== SERPINB1 (Leukocyte elastase inhibitor), Sus scrofa [P80229] ==

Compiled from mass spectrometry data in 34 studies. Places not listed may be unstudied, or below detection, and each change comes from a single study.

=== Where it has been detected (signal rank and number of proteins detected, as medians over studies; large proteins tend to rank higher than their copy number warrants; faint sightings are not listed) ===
  airway leukocytes	no. 62 of 2400 (1 study)
  peripheral blood mononuclear cells	no. 69 of 2800 (1 study)
  jejunum	no. 98 of 3500 (1 study)
  ileum	no. 99 of 3300 (1 study)
  stomach pylorus	no. 120 of 3000 (1 study)
  lung	no. 150 of 4600 (1 study)
  duodenum	no. 140 of 3500 (1 study)
  distal colon	no. 140 of 3200 (1 study)
  cecum	no. 180 of 3500 (1 study)
  oocytes	no. 140 of 1700 (1 study)
  lung upper lobe	no. 180 of 2900 (1 study)
  lung	no. 230 of 4200 (2 studies, 200 to 270)
  lung lower lobe	no. 200 of 3200 (1 study)
  jejunum	no. 140 of 1300 (1 study)
  proximal colon	no. 240 of 3500 (1 study)
  pituitary gland	no. 360 of 6400 (1 study)
  feces (microbial community with Sus scrofa domesticus)	no. 58 of 160 (1 study)
  jejunum (Sus scrofa domesticus with Porcine epidemic diarrhea virus)	no. 190 of 1300 (1 study)
  kidney	no. 370 of 3300 (1 study)
  left atrium	no. 470 of 5200 (1 study)
  small intestine submucosa	no. 240 of 1300 (1 study)
  endometrium	no. 510 of 5100 (1 study)
  ileal contents	no. 120 of 270 (1 study)
  blood plasma	no. 230 of 1000 (1 study)
  pancreatic ductal organoids	no. 720 of 8300 (1 study)
  right atrium	no. 600 of 5200 (1 study)
  stomach fundus	no. 440 of 2400 (1 study)
  vocal fold	no. 360 of 1600 (1 study)
  pancreas	no. 750 of 6500 (2 studies, 510 to 990)
  anterior pituitary cells	no. 840 of 6400 (1 study)
  left ventricle	no. 780 of 5000 (1 study)
  liver	no. 720 of 3700 (2 studies, 500 to 950)
  right ventricle	no. 880 of 5000 (1 study)
  cerebral cortex	no. 930 of 4600 (1 study)
  caudate nucleus	no. 1000 of 5100 (1 study)
  heart	no. 700 of 2400 (1 study)
  breast	no. 680 of 2200 (1 study)
  sperm	no. 630 of 1800 (1 study)
  skeletal muscle	no. 1100 of 3000 (1 study)
  artery	no. 940 of 2100 (1 study)
  IPEC-J2 cells	no. 960 of 2000 (1 study)
  heart left ventricle	no. 1300 of 3500 (1 study)
  IPEC-J2 cells (Sus scrofa with Salmonella enterica)	no. 1100 of 2100 (1 study)
  longissimus dorsi muscle	no. 2000 of 5100 (1 study)

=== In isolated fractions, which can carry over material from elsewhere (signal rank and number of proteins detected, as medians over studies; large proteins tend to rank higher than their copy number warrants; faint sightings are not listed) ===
  blood serum, depleted of abundant proteins	no. 100 of 390 (1 study)
  wastewater, soluble fraction (Homo sapiens with Sus scrofa with Gallus gallus with Bos taurus with Rattus norvegicus with Mus musculus)	no. 140 of 620 (1 study)
  kidney, cytosol	no. 460 of 1600 (1 study)
  artery, decellularized extracellular matrix	no. 680 of 2400 (1 study)

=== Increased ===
  blood plasma of female Yorkshire pigs depleted of abundant proteins, 36 h into the experiment; abdominal sepsis with early APRV vs sham laparotomy: 2.2× (n=4)
  longissimus dorsi muscle of large-body Lijiang pigs; 6 months vs 0 months old, large-body Lijiang pigs: 2.7× (n=3)
  longissimus dorsi muscle of small-body Lijiang pigs; 6 months vs 0 months old, small-body Lijiang pigs: 4.9× (n=3)
  lung biopsies of anaesthetised Yorkshire pigs; endpoint after lavage and harmful ventilation vs before injury: 5.6× (n=2)
  skeletal muscle (tibialis cranialis) of 3.5-month-old pigs; Duchenne muscular dystrophy model (DMD exon 52 deletion) vs wild type: 2.5× (n=3)